**Positive-ion metabolite changes in water-dipped 'Chuanzhihong' apricot fruit after 8 days at 25 °C**

Apricots dipped in distilled water were stored at 25 °C and 80% relative humidity, which lets them ripen and begin to senesce. The fruit were then compared with fruit sampled at the start of storage. Metabolites were measured with a widely targeted positive-mode UPLC-MS/MS panel.

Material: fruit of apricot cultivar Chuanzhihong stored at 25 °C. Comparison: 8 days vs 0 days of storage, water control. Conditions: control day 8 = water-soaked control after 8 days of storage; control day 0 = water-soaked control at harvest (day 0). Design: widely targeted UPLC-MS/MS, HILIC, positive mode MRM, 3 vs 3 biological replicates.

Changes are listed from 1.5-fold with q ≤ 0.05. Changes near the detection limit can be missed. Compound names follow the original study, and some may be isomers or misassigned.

Of 855 compounds tested, 19 were higher and 10 lower in “control day 8” than in “control day 0”.

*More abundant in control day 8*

| compound | fold change | same direction in | q |
| --- | --- | --- | --- |
| Cinnamic acid | 7x | 3/3 | 0.002 |
| Epiloliolide | 5.7x | 3/3 | 0.003 |
| Isoleucyl-Phenylalanine | 5.5x | 3/3 | 0.02 |
| Verecundin (tentative) | 4.5x | 3/3 | 0.007 |
| Pinocembrin 7-glucoside (tentative) | 4.4x | 3/3 | 0.008 |
| 3'-Glucosyl-6,7-dihydroxy-N-methylbenzyltetrahydroisoquinoline | 3.3x | 3/3 | 0.003 |
| 2-Hydroxypyracrenic acid (tentative) | 3.3x | 3/3 | 0.007 |
| 2-Hexylphosphoric acid | 3x | 3/3 | 0.003 |
| Guavacoumaric acid (tentative) | 2.8x | 3/3 | 0.03 |
| LPC 18:4 | 2.7x | 3/3 | 0.03 |
| Glycylphenylalanine | 2.7x | 3/3 | 0.04 |
| Madecassic acid | 2.5x | 3/3 | 0.008 |
| Sericic acid | 2.4x | 3/3 | 0.02 |
| Phosphocholine | 2.4x | 3/3 | 0.03 |
| Murpanidin | 2.2x | 3/3 | 0.03 |
| 2,3,23-Trihydroxyurs-12,19(29)-dien-28-oic acid | 2.1x | 3/3 | 0.007 |
| Cincholic acid | 2.1x | 3/3 | 0.01 |
| Mesembryanthemoidigenic acid (tentative) or 3-Epialphitolic acid (tentative) | 1.6x | 3/3 | 0.04 |
| trans-4-Hydroxyproline (tentative) | 1.5x | 3/3 | 0.03 |

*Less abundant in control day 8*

| name | fold change | same direction in | q |
| --- | --- | --- | --- |
| LPC 18:1 | 4.2x | 3/3 | 0.02 |
| MG 18:1 | 4x | 3/3 | 0.03 |
| LPC 17:1 | 3.6x | 3/3 | 0.008 |
| Nicotinic acid | 3x | 3/3 | 0.003 |
| 3-Quinolinecarboxylic acid | 2.5x | 3/3 | 0.01 |
| 10-Formyltetrahydrofolic acid | 2.5x | 3/3 | 0.005 |
| 5-Aminoimidazole ribonucleotide | 2.1x | 3/3 | 0.03 |
| Putrescine | 1.9x | 3/3 | 0.01 |
| N-(beta-D-Glucosyl)nicotinate (tentative) | 1.9x | 3/3 | 0.008 |
| Phe-Lys-Phe | 1.6x | 3/3 | 0.03 |

Cinnamic acid rises about seven-fold, and a group of triterpenoid acids (madecassic, sericic, cincholic and 2,3,23-trihydroxyursadienoic acid) roughly doubles. Lysophospholipids LPC 18:1 and LPC 17:1 and the monoacylglycerol MG 18:1 fall about four-fold. Fruit dipped in the nitric oxide donor sodium nitroprusside show largely the same shifts after storage.